# Proteins in the crude post-synaptic density fraction of juvenile wild-type mouse cortex (rows 1–513 of 5135)

Right cortical lobes were taken from wild-type mice aged 21 to 23 days, littermates of Taok2 knockout animals, and fractionated by differential centrifugation to enrich the post-synaptic density. This is the protein-dense scaffold beneath the postsynaptic membrane of excitatory synapses that anchors receptors and signalling enzymes. TAOK2 is a serine/threonine kinase whose gene lies in the 16p11.2 region linked to autism, and the study used these wild-type fractions as the reference for knockout comparisons. Proteins were quantified with isobaric TMT labels after high-pH fractionation.

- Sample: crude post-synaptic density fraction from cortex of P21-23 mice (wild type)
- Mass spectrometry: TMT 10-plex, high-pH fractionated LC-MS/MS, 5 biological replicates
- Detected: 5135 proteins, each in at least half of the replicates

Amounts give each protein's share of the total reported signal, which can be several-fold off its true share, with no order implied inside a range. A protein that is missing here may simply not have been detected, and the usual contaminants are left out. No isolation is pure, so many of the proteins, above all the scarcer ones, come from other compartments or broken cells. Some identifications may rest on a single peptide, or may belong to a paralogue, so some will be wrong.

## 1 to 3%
- Plec, Plectin
- Sptan1, Spectrin alpha chain, non-erythrocytic 1
- Sptbn1, Spectrin beta chain, non-erythrocytic 1

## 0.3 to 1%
- Ank2, Ankyrin-2
- Atp1a3, Sodium/potassium-transporting ATPase subunit alpha-3
- Atp5f1a, ATP synthase F(1) complex subunit alpha, mitochondrial
- Baiap2, BAR/IMD domain-containing adapter protein 2
- Basp1, Brain acid soluble protein 1
- Bsn, Protein bassoon
- Camk2a, Calcium/calmodulin-dependent protein kinase type II subunit alpha
- Camk2b, Calcium/calmodulin-dependent protein kinase type II subunit beta
- Cnp, 2',3'-cyclic-nucleotide 3'-phosphodiesterase
- Cntn1, Contactin-1
- Dnm1, Dynamin-1
- Dync1h1, Cytoplasmic dynein 1 heavy chain 1
- Gnao1, Guanine nucleotide-binding protein G(o) subunit alpha
- Gprin1, G protein-regulated inducer of neurite outgrowth 1
- Hk1, Hexokinase-1
- Hspa8, Heat shock cognate 71 kDa protein
- Macf1, Microtubule-actin cross-linking factor 1, isoforms 1/2/3/4
- Map1b, Microtubule-associated protein 1B
- Map2, Microtubule-associated protein 2
- Mbp, Myelin basic protein
- Myh10, Myosin-10
- Myo5a, Unconventional myosin-Va
- Nefm, Neurofilament medium polypeptide
- Nsf, Vesicle-fusing ATPase
- Pclo, Protein piccolo
- Slc25a5, ADP/ATP translocase 2
- Srcin1, SRC kinase signaling inhibitor 1
- Stxbp1, Syntaxin-binding protein 1
- Syn1, Synapsin-1
- Syngap1, Ras/Rap GTPase-activating protein SynGAP
- Tuba1a, Tubulin alpha-1A chain
- Tubb2a, Tubulin beta-2A chain
- Vdac1, Non-selective voltage-gated ion channel VDAC1

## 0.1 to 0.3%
- Ablim1, Actin-binding LIM protein 1
- Acat1, Acetyl-CoA acetyltransferase, mitochondrial
- Actn1, Alpha-actinin-1
- Actn2, Alpha-actinin-2
- Afdn, Afadin
- Agap2, Arf-GAP with GTPase, ANK repeat and PH domain-containing protein 2
- Ajm1, Apical junction component 1 homolog
- Aldoa, Fructose-bisphosphate aldolase A
- Ank3, Ankyrin-3
- Ap2a1, AP-2 complex subunit alpha-1
- Ap2a2, AP-2 complex subunit alpha-2
- Ap2b1, AP-2 complex subunit beta
- Ap2m1, AP-2 complex subunit mu
- Atad3a, ATPase family AAA domain-containing protein 3A
- Atp1a1, Sodium/potassium-transporting ATPase subunit alpha-1
- Atp1a2, Sodium/potassium-transporting ATPase subunit alpha-2
- Atp1b1, Sodium/potassium-transporting ATPase subunit beta-1
- Atp2a2, Sarcoplasmic/endoplasmic reticulum calcium ATPase 2
- Atp2b1, Plasma membrane calcium-transporting ATPase 1
- Atp2b2, Plasma membrane calcium-transporting ATPase 2
- Atp5f1b, ATP synthase F(1) complex catalytic subunit beta, mitochondrial
- Atp5f1c, ATP synthase F(1) complex subunit gamma, mitochondrial
- Atp5po, ATP synthase peripheral stalk subunit OSCP, mitochondrial
- Atp6v0a1, V-type proton ATPase 116 kDa subunit a 1
- Atp6v1b2, V-type proton ATPase subunit B, brain isoform
- Cacna2d1, Voltage-dependent calcium channel subunit alpha-2/delta-1
- Caskin1, Caskin-1
- Cit, Citron Rho-interacting kinase
- Ckmt1, Creatine kinase U-type, mitochondrial
- Clasp2, CLIP-associating protein 2
- Cltc, Clathrin heavy chain 1
- Coro1a, Coronin-1A
- Coro1c, Coronin-1C
- Cox5b, Cytochrome c oxidase subunit 5B, mitochondrial
- Cs, Citrate synthase, mitochondrial
- Ctnna2, Catenin alpha-2
- Ctnnb1, Catenin beta-1
- Ctnnd2, Catenin delta-2
- Cyfip2, Cytoplasmic FMR1-interacting protein 2
- Dbn1, Drebrin
- Dclk1, Serine/threonine-protein kinase DCLK1
- Dlg2, Disks large homolog 2
- Dlg3, Disks large homolog 3
- Dlg4, Disks large homolog 4
- Dlgap2, Disks large-associated protein 2
- Dlgap3, Disks large-associated protein 3
- Dlgap4, Disks large-associated protein 4
- Dmtn, Dematin
- Dmxl2, DmX-like protein 2
- Dst, Dystonin
- Eef1a1, Elongation factor 1-alpha 1
- Eef1a2, Elongation factor 1-alpha 2
- Eno1, Alpha-enolase
- Epb41l1, Band 4.1-like protein 1
- Epb41l3, Band 4.1-like protein 3
- Erc2, ERC protein 2
- Gap43, Neuromodulin
- Gapdh, Glyceraldehyde-3-phosphate dehydrogenase
- Gnb1, Guanine nucleotide-binding protein G(I)/G(S)/G(T) subunit beta-1
- Gria2, Glutamate receptor 2
- Grin1, Glutamate receptor ionotropic, NMDA 1
- Grin2b, Glutamate receptor ionotropic, NMDA 2B
- H2bc14, Histone H2B type 1-M
- Hadha, Trifunctional enzyme subunit alpha, mitochondrial
- Hnrnpm, Heterogeneous nuclear ribonucleoprotein M
- Hsp90ab1, Heat shock protein HSP 90-beta
- Hspa12a, Heat shock 70 kDa protein 12A
- Hspd1, 60 kDa heat shock protein, mitochondrial
- Idh3a, Isocitrate dehydrogenase [NAD] subunit alpha, mitochondrial
- Ina, Alpha-internexin
- Iqsec1, IQ motif and SEC7 domain-containing protein 1
- Iqsec2, IQ motif and SEC7 domain-containing protein 2
- Itpr1, Inositol 1,4,5-trisphosphate-gated calcium channel ITPR1
- Lrrc7, Leucine-rich repeat-containing protein 7
- Lsamp, Limbic system-associated membrane protein
- Ly6h, Lymphocyte antigen 6H
- Map1a, Microtubule-associated protein 1A
- Map6, Microtubule-associated protein 6
- Mapt, Microtubule-associated protein tau
- Mdh2, Malate dehydrogenase, mitochondrial
- Myh9, Myosin-9
- Myo18a, Unconventional myosin-XVIIIa
- Nav1, Neuron navigator 1
- Ncam1, Neural cell adhesion molecule 1
- Nckap1, Nck-associated protein 1
- Ncl, Nucleolin
- Ndufa4, Cytochrome c oxidase subunit NDUFA4
- Ndufs1, NADH-ubiquinone oxidoreductase 75 kDa subunit, mitochondrial
- Nefh, Neurofilament heavy polypeptide
- Nefl, Neurofilament light polypeptide
- Ntm, Neurotrimin
- Pdha1, Pyruvate dehydrogenase E1 component subunit alpha, somatic form, mitochondrial
- Pi4ka, Phosphatidylinositol 4-kinase alpha
- Plp1, Myelin proteolipid protein
- Ppp1r9b, Neurabin-2
- Prkcb, Protein kinase C beta type
- Prkcg, Protein kinase C gamma type
- Psd3, PH and SEC7 domain-containing protein 3
- Rac1, Ras-related C3 botulinum toxin substrate 1
- Rims1, Regulating synaptic membrane exocytosis protein 1
- Rpl27, Large ribosomal subunit protein eL27
- Rpl28, Large ribosomal subunit protein eL28
- Rpl7a, Large ribosomal subunit protein eL8
- Septin5, Septin-5
- Septin7, Septin-7
- Shank1, SH3 and multiple ankyrin repeat domains protein 1
- Shank2, SH3 and multiple ankyrin repeat domains protein 2
- Shank3, SH3 and multiple ankyrin repeat domains protein 3
- Sipa1l1, Signal-induced proliferation-associated 1-like protein 1
- Skt, Sickle tail protein
- Slc25a11, Mitochondrial 2-oxoglutarate/malate carrier protein
- Slc25a12, Electrogenic aspartate/glutamate antiporter SLC25A12, mitochondrial
- Slc25a22, Mitochondrial glutamate carrier 1
- Slc25a3, Solute carrier family 25 member 3
- Slc25a4, ADP/ATP translocase 1
- Sorbs2, Sorbin and SH3 domain-containing protein 2
- Sptb, Spectrin beta chain, erythrocytic
- Sucla2, Succinate--CoA ligase [ADP-forming] subunit beta, mitochondrial
- Suclg1, Succinate--CoA ligase [ADP/GDP-forming] subunit alpha, mitochondrial
- Syne1, Nesprin-1
- Synj1, Synaptojanin-1
- Synpo, Synaptopodin
- Syt1, Synaptotagmin-1
- Tomm70, Mitochondrial import receptor subunit TOM70
- Tubb5, Tubulin beta-5 chain
- Tufm, Elongation factor Tu, mitochondrial
- Unc13a, Protein unc-13 homolog A
- Uqcrc2, Cytochrome b-c1 complex subunit 2, mitochondrial
- Vdac2, Non-selective voltage-gated ion channel VDAC2
- Vdac3, Non-selective voltage-gated ion channel VDAC3
- Vim, Vimentin

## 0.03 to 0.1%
- Aak1, AP2-associated protein kinase 1
- Abi1, Abl interactor 1
- Ablim3, Actin-binding LIM protein 3
- Abr, Active breakpoint cluster region-related protein
- Acad9, Complex I assembly factor ACAD9, mitochondrial
- Acly, ATP-citrate synthase
- Aco2, Aconitate hydratase, mitochondrial
- Actn4, Alpha-actinin-4
- Actr3, Actin-related protein 3
- Adam22, Disintegrin and metalloproteinase domain-containing protein 22
- Add1, Alpha-adducin
- Add2, Beta-adducin
- Adgrb1, Adhesion G protein-coupled receptor B1
- Afg3l2, Mitochondrial inner membrane m-AAA protease component AFG3L2
- Agap1, Arf-GAP with GTPase, ANK repeat and PH domain-containing protein 1
- Agk, Acylglycerol kinase, mitochondrial
- Ahcyl2, Putative adenosylhomocysteinase 3
- Ak3, GTP:AMP phosphotransferase AK3, mitochondrial
- Ak5, Adenylate kinase isoenzyme 5
- Akap9, A-kinase anchor protein 9
- Aldh6a1, Methylmalonate-semialdehyde/malonate-semialdehyde dehydrogenase [acylating], mitochondrial
- Anks1b, Ankyrin repeat and sterile alpha motif domain-containing protein 1B
- Ap3b2, AP-3 complex subunit beta-2
- Apc, Adenomatous polyposis coli protein
- Arhgap21, Rho GTPase-activating protein 21
- Arhgap32, Rho GTPase-activating protein 32
- Arhgap39, Rho GTPase-activating protein 39
- Arhgef2, Rho guanine nucleotide exchange factor 2
- Arpc1a, Actin-related protein 2/3 complex subunit 1A
- Astn1, Astrotactin-1
- Atp2b4, Plasma membrane calcium-transporting ATPase 4
- Atp5f1e, ATP synthase F(1) complex subunit epsilon, mitochondrial
- Atp5if1, ATPase inhibitor, mitochondrial
- Atp5pb, ATP synthase peripheral stalk subunit b, mitochondrial
- Atp6v1a, V-type proton ATPase catalytic subunit A
- Atp6v1c1, V-type proton ATPase subunit C 1
- Atp6v1e1, V-type proton ATPase subunit E 1
- Auh, Methylglutaconyl-CoA hydratase, mitochondrial
- Bcas1, Breast carcinoma-amplified sequence 1 homolog
- Bdh1, D-beta-hydroxybutyrate dehydrogenase, mitochondrial
- Begain, Brain-enriched guanylate kinase-associated protein
- Brsk2, Serine/threonine-protein kinase BRSK2
- Cacna1a, Voltage-dependent P/Q-type calcium channel subunit alpha-1A
- Cacnb1, Voltage-dependent L-type calcium channel subunit beta-1
- Camk2g, Calcium/calmodulin-dependent protein kinase type II subunit gamma
- Camk4, Calcium/calmodulin-dependent protein kinase type IV
- Camkv, CaM kinase-like vesicle-associated protein
- Cand1, Cullin-associated NEDD8-dissociated protein 1
- Canx, Calnexin
- Cap1, Adenylyl cyclase-associated protein 1
- Cask, Peripheral plasma membrane protein CASK
- Cct2, T-complex protein 1 subunit beta
- Cct3, T-complex protein 1 subunit gamma
- Cct4, T-complex protein 1 subunit delta
- Cct5, T-complex protein 1 subunit epsilon
- Cct6a, T-complex protein 1 subunit zeta
- Cct7, T-complex protein 1 subunit eta
- Cct8, T-complex protein 1 subunit theta
- Cdc42bpb, Serine/threonine-protein kinase MRCK beta
- Cdk17, Cyclin-dependent kinase 17
- Cdkl5, Cyclin-dependent kinase-like 5
- Cend1, Cell cycle exit and neuronal differentiation protein 1
- Cep170b, Centrosomal protein of 170 kDa protein B
- Cfl1, Cofilin-1
- Chchd3, MICOS complex subunit Mic19
- Chchd6, MICOS complex subunit Mic25
- Cisd1, CDGSH iron-sulfur domain-containing protein 1
- Ckap4, Cytoskeleton-associated protein 4
- Ckap5, Cytoskeleton-associated protein 5
- Clasp1, CLIP-associating protein 1
- Clip2, CAP-Gly domain-containing linker protein 2
- Cnksr2, Connector enhancer of kinase suppressor of ras 2
- Cntnap1, Contactin-associated protein 1
- Copa, Coatomer subunit alpha
- Coro1b, Coronin-1B
- Coro2b, Coronin-2B
- Cox4i1, Cytochrome c oxidase subunit 4 isoform 1, mitochondrial
- Cox5a, Cytochrome c oxidase subunit 5A, mitochondrial
- Cox6b1, Cytochrome c oxidase subunit 6B1
- Cox6c, Cytochrome c oxidase subunit 6C
- Cox7c, Cytochrome c oxidase subunit 7C, mitochondrial
- Crmp1, Dihydropyrimidinase-related protein 1
- Crocc, Rootletin
- Ctnnd1, Catenin delta-1
- Cttn, Src substrate cortactin
- Cttnbp2, Cortactin-binding protein 2
- Cycs, Cytochrome c, somatic
- Daam1, Disheveled-associated activator of morphogenesis 1
- Dclk2, Serine/threonine-protein kinase DCLK2
- Dctn1, Dynactin subunit 1
- Ddx1, ATP-dependent RNA helicase DDX1
- Ddx3x, ATP-dependent RNA helicase DDX3X
- Ddx5, Probable ATP-dependent RNA helicase DDX5
- Dhx30, ATP-dependent RNA helicase DHX30
- Dip2b, Disco-interacting protein 2 homolog B
- Dlat, Dihydrolipoyllysine-residue acetyltransferase component of pyruvate dehydrogenase complex, mitochondrial
- Dld, Dihydrolipoyl dehydrogenase, mitochondrial
- Dlst, Dihydrolipoyllysine-residue succinyltransferase component of 2-oxoglutarate dehydrogenase complex, mitochondrial
- Dmd, Dystrophin
- Dnaja1, DnaJ homolog subfamily A member 1
- Dnajc11, DnaJ homolog subfamily C member 11
- Dnm1l, Dynamin-1-like protein
- Dock4, Dedicator of cytokinesis protein 4
- Dock9, Dedicator of cytokinesis protein 9
- Dpp10, Inactive dipeptidyl peptidase 10
- Echs1, Enoyl-CoA hydratase, mitochondrial
- Eef1g, Elongation factor 1-gamma
- Eef2, Elongation factor 2
- Elfn2, Protein phosphatase 1 regulatory subunit 29
- Epb41l2, Band 4.1-like protein 2
- Eprs1, Bifunctional glutamate/proline--tRNA ligase
- Erlin2, Erlin-2
- Exoc1, Exocyst complex component 1
- Exoc4, Exocyst complex component 4
- Exoc5, Exocyst complex component 5
- Farp1, FERM, ARHGEF and pleckstrin domain-containing protein 1
- Fasn, Fatty acid synthase
- Fbxo41, F-box only protein 41
- Flii, Protein flightless-1 homolog
- Flot2, Flotillin-2
- Fmnl2, Formin-like protein 2
- Fyn, Tyrosine-protein kinase Fyn
- Gabbr2, Gamma-aminobutyric acid type B receptor subunit 2
- Gabra1, Gamma-aminobutyric acid receptor subunit alpha-1
- Gfap, Glial fibrillary acidic protein
- Git1, ARF GTPase-activating protein GIT1
- Gk, Glycerol kinase
- Glg1, Golgi apparatus protein 1
- Gls, Glutaminase kidney isoform, mitochondrial
- Glud1, Glutamate dehydrogenase 1, mitochondrial
- Gnai1, Guanine nucleotide-binding protein G(i) subunit alpha-1
- Gnaq, Guanine nucleotide-binding protein G(q) subunit alpha
- Gnaz, Guanine nucleotide-binding protein G(z) subunit alpha
- Gpd2, Glycerol-3-phosphate dehydrogenase, mitochondrial
- Gphn, Gephyrin
- Gpm6a, Neuronal membrane glycoprotein M6-a
- Gpr158, Metabotropic glycine receptor
- Gria1, Glutamate receptor 1
- Gria3, Glutamate receptor 3
- Grin2a, Glutamate receptor ionotropic, NMDA 2A
- Grm2, Metabotropic glutamate receptor 2
- Grm3, Metabotropic glutamate receptor 3
- Grm5, Metabotropic glutamate receptor 5
- Gsn, Gelsolin
- H1-2, Histone H1.2
- H2ax, Histone H2AX
- H3-5, Histone H3.3C
- Hadhb, Trifunctional enzyme subunit beta, mitochondrial
- Hnrnpk, Heterogeneous nuclear ribonucleoprotein K
- Homer1, Homer protein homolog 1
- Hp1bp3, Heterochromatin protein 1-binding protein 3
- Hsp90b1, Endoplasmin
- Hspa4, Heat shock 70 kDa protein 4
- Hspa4l, Heat shock 70 kDa protein 4L
- Hspa5, Endoplasmic reticulum chaperone BiP
- Hspa9, Stress-70 protein, mitochondrial
- Hycc2, Hyccin 2
- Icam5, Intercellular adhesion molecule 5
- Itsn1, Intersectin-1
- Itsn2, Intersectin-2
- Kalrn, Kalirin
- Kcnab2, Voltage-gated potassium channel subunit beta-2
- Kctd16, BTB/POZ domain-containing protein KCTD16
- Kif2a, Kinesin-like protein KIF2A
- Ktn1, Kinectin
- L1cam, Neural cell adhesion molecule L1
- Lactb, Serine beta-lactamase-like protein LACTB, mitochondrial
- Letm1, Mitochondrial proton/calcium exchanger protein
- Lgi1, Leucine-rich glioma-inactivated protein 1
- Lonp1, Lon protease homolog, mitochondrial
- Lrp1, Prolow-density lipoprotein receptor-related protein 1
- Lrpprc, Leucine-rich PPR motif-containing protein, mitochondrial
- Lrrc59, Leucine-rich repeat-containing protein 59
- Lzts1, Leucine zipper putative tumor suppressor 1
- Maoa, Amine oxidase [flavin-containing] A
- Map2k1, Dual specificity mitogen-activated protein kinase kinase 1
- Map4, Microtubule-associated protein 4
- Map7d2, MAP7 domain-containing protein 2
- Mapk1, Mitogen-activated protein kinase 1
- Mark1, Serine/threonine-protein kinase MARK1
- Mark2, Serine/threonine-protein kinase MARK2
- Mical3, [F-actin]-monooxygenase MICAL3
- Mink1, Misshapen-like kinase 1
- Mpp2, MAGUK p55 subfamily member 2
- Mprip, Myosin phosphatase Rho-interacting protein
- Mtch1, Mitochondrial carrier homolog 1
- Mthfd1, C-1-tetrahydrofolate synthase, cytoplasmic
- Mthfd1l, Monofunctional C1-tetrahydrofolate synthase, mitochondrial
- Mtx2, Metaxin-2
- Mycbp2, E3 ubiquitin-protein ligase MYCBP2
- Myh14, Myosin-14
- Myl6, Myosin light polypeptide 6
- Myo1b, Unconventional myosin-Ib
- Myo6, Unconventional myosin-VI
- Ncam2, Neural cell adhesion molecule 2
- Ndufa10, NADH dehydrogenase [ubiquinone] 1 alpha subcomplex subunit 10, mitochondrial
- Ndufa2, NADH dehydrogenase [ubiquinone] 1 alpha subcomplex subunit 2
- Ndufa7, NADH dehydrogenase [ubiquinone] 1 alpha subcomplex subunit 7
- Ndufa9, NADH dehydrogenase [ubiquinone] 1 alpha subcomplex subunit 9, mitochondrial
- Ndufs6, NADH dehydrogenase [ubiquinone] iron-sulfur protein 6, mitochondrial
- Ndufv1, NADH dehydrogenase [ubiquinone] flavoprotein 1, mitochondrial
- Negr1, Neuronal growth regulator 1
- Nfasc, Neurofascin
- Ngef, Ephexin-1
- Nptn, Neuroplastin
- Nrxn1, Neurexin-1
- Ogdh, 2-oxoglutarate dehydrogenase complex component E1
- Olfm1, Noelin
- Omg, Oligodendrocyte-myelin glycoprotein
- Opa1, Dynamin-like GTPase OPA1, mitochondrial
- P62204
- Pabpc1, Polyadenylate-binding protein 1
- Pacs1, Phosphofurin acidic cluster sorting protein 1
- Palm, Paralemmin-1
- Pals2, Protein PALS2
- Pc, Pyruvate carboxylase, mitochondrial
- Pdcd6ip, Programmed cell death 6-interacting protein
- Pde2a, cGMP-dependent 3',5'-cyclic phosphodiesterase
- Pdhb, Pyruvate dehydrogenase E1 component subunit beta, mitochondrial
- Pfkm, ATP-dependent 6-phosphofructokinase, muscle type
- Pfkp, ATP-dependent 6-phosphofructokinase, platelet type
- Pgam5, Serine/threonine-protein phosphatase PGAM5, mitochondrial
- Phactr1, Phosphatase and actin regulator 1
- Phb1, Prohibitin 1
- Phb2, Prohibitin-2
- Phgdh, D-3-phosphoglycerate dehydrogenase
- Pkm, Pyruvate kinase PKM
- Pkp4, Plakophilin-4
- Plcb1, 1-phosphatidylinositol 4,5-bisphosphate phosphodiesterase beta-1
- Plekha6, Pleckstrin homology domain-containing family A member 6
- Plppr4, Phospholipid phosphatase-related protein type 4
- Plxna1, Plexin-A1
- Plxna4, Plexin-A4
- Ppfia2, Liprin-alpha-2
- Ppfia3, Liprin-alpha-3
- Ppp2r1a, Serine/threonine-protein phosphatase 2A 65 kDa regulatory subunit A alpha isoform
- Ppp3ca, Protein phosphatase 3 catalytic subunit alpha
- Prdx1, Peroxiredoxin-1
- Prickle2, Prickle-like protein 2
- Prkaca, cAMP-dependent protein kinase catalytic subunit alpha
- Prkar2b, cAMP-dependent protein kinase type II-beta regulatory subunit
- Prnp, Major prion protein
- Ptprd, Receptor-type tyrosine-protein phosphatase delta
- Ptprs, Receptor-type tyrosine-protein phosphatase S
- Ptprz1, Receptor-type tyrosine-protein phosphatase zeta
- Pura, Transcriptional activator protein Pur-alpha
- Purb, Transcriptional regulator protein Pur-beta
- Pycr2, Pyrroline-5-carboxylate reductase 2
- Rab10, Ras-related protein Rab-10
- Rab35, Ras-related protein Rab-35
- Rab3a, Ras-related protein Rab-3A
- Rala, Ras-related protein Ral-A
- Rapgef2, Rap guanine nucleotide exchange factor 2
- Rapgef4, Rap guanine nucleotide exchange factor 4
- Rdx, Radixin
- Rhoa, Transforming protein RhoA
- Rhob, Rho-related GTP-binding protein RhoB
- Rims2, Regulating synaptic membrane exocytosis protein 2
- Rock2, Rho-associated protein kinase 2
- Rph3a, Rabphilin-3A
- Rpl10, Large ribosomal subunit protein uL16
- Rpl12, Large ribosomal subunit protein uL11
- Rpl13, Large ribosomal subunit protein eL13
- Rpl17, Large ribosomal subunit protein uL22
- Rpl18, Large ribosomal subunit protein eL18
- Rpl18a, Large ribosomal subunit protein eL20
- Rpl23a, Large ribosomal subunit protein uL23
- Rpl26, Large ribosomal subunit protein uL24
- Rpl29, Large ribosomal subunit protein eL29
- Rpl3, Large ribosomal subunit protein uL3
- Rpl32, Large ribosomal subunit protein eL32
- Rpl34, Large ribosomal subunit protein eL34
- Rpl36a, Large ribosomal subunit protein eL42
- Rpl4, Large ribosomal subunit protein uL4
- Rpl5, Large ribosomal subunit protein uL18
- Rpl6, Large ribosomal subunit protein eL6
- Rpl7, Large ribosomal subunit protein uL30
- Rpl8, Large ribosomal subunit protein uL2
- Rps18, Small ribosomal subunit protein uS13
- Rps19, Small ribosomal subunit protein eS19
- Rps2, Small ribosomal subunit protein uS5
- Rps27a, Ubiquitin-ribosomal protein eS31 fusion protein
- Rps3, Small ribosomal subunit protein uS3
- Rps3a, Small ribosomal subunit protein eS1
- Rps4x, Small ribosomal subunit protein eS4
- Rps6, Small ribosomal subunit protein eS6
- Rps9, Small ribosomal subunit protein uS4
- Rrbp1, Ribosome-binding protein 1
- Rtn1, Reticulon-1
- Rtn3, Reticulon-3
- Rtn4, Reticulon-4
- Rufy3, Protein RUFY3
- Ryr2, Ryanodine receptor 2
- Sacs, Sacsin
- Sbf1, Myotubularin-related protein 5
- Sccpdh, Saccharopine dehydrogenase-like oxidoreductase
- Septin11, Septin-11
- Septin3, Neuronal-specific septin-3
- Septin9, Septin-9
- Sfpq, Splicing factor, proline- and glutamine-rich
- Sfxn5, Sideroflexin-5
- Sgip1, SH3-containing GRB2-like protein 3-interacting protein 1
- Slc12a5, Solute carrier family 12 member 5
- Slc1a2, Excitatory amino acid transporter 2
- Slc25a1, Tricarboxylate transport protein, mitochondrial
- Slc4a10, Sodium-driven chloride bicarbonate exchanger
- Snap25, Synaptosomal-associated protein 25
- Snap91, Clathrin coat assembly protein AP180
- Snd1, Staphylococcal nuclease domain-containing protein 1
- Snph, Syntaphilin
- Sorbs1, Sorbin and SH3 domain-containing protein 1
- Specc1, Cytospin-B
- Speg, Striated muscle-specific serine/threonine-protein kinase
- Src, Proto-oncogene tyrosine-protein kinase Src
- Sv2a, Synaptic vesicle glycoprotein 2A
- Syn2, Synapsin-2
- Syp, Synaptophysin
- Tagln3, Transgelin-3
- Tanc2, Protein TANC2
- Tcp1, T-complex protein 1 subunit alpha
- Tenm4, Teneurin-4
- Tfam, Transcription factor A, mitochondrial
- Thy1, Thy-1 membrane glycoprotein
- Tjp1, Tight junction protein 1
- Tjp2, Tight junction protein 2
- Tln2, Talin-2
- Tmod2, Tropomodulin-2
- Tmsb10, Thymosin beta-10
- Tnc, Tenascin
- Tnik, Traf2 and NCK-interacting protein kinase
- Tnr, Tenascin-R
- Tomm40, Mitochondrial import receptor subunit TOM40 homolog
- Traf3, TNF receptor-associated factor 3
- Trap1, Heat shock protein 75 kDa, mitochondrial
- Trio, Triple functional domain protein
- Tubb3, Tubulin beta-3 chain
- Uba1, Ubiquitin-like modifier-activating enzyme 1
- Uqcrc1, Cytochrome b-c1 complex subunit 1, mitochondrial
- Vapa, Vesicle-associated membrane protein-associated protein A
- Vcl, Vinculin
- Wdr7, WD repeat-containing protein 7
- Yars1, Tyrosine--tRNA ligase, cytoplasmic
- Ywhag, 14-3-3 protein gamma
- Ywhah, 14-3-3 protein eta
- Ywhaz, 14-3-3 protein zeta/delta
- Zc2hc1a, Zinc finger C2HC domain-containing protein 1A

Postsynaptic signalling and scaffold proteins are prominent, including the CaMKII alpha and beta subunits, SynGAP, Shank1 and Shank2, alongside spectrin and other cytoskeletal proteins. Presynaptic active-zone and vesicle proteins (bassoon, piccolo, synapsin-1, Munc18-1), mitochondrial carriers and myelin proteins such as myelin basic protein and CNP also rank high. This is expected of a crude fraction, which carries over neighbouring membranes and organelles.